== Retrotransposon hot spot (RHS) protein (TCDM_00103) in Trypanosoma cruzi ==

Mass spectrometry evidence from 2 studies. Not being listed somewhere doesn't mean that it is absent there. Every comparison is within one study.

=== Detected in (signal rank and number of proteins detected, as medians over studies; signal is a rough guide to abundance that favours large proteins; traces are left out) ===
- cultured cells: no. 750 of 3400 (2 studies, 700 to 790)
- cultured cells (Trypanosoma cruzi with Rattus norvegicus): no. 1100 of 3100 (1 study)

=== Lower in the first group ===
- Trypanosoma cruzi Sylvio X10 metacyclic trypomastigotes purified from culture vs Trypanosoma cruzi Sylvio X10 epimastigotes from axenic culture | metacyclic trypomastigotes vs epimastigotes | 1.6-fold (n=4)
- Trypanosoma cruzi Sylvio X10 amastigotes purified from infected H9-C2 cardiomyocyte cultures vs Trypanosoma cruzi Sylvio X10 epimastigotes from axenic culture | amastigotes vs epimastigotes | 1.4-fold (n=4)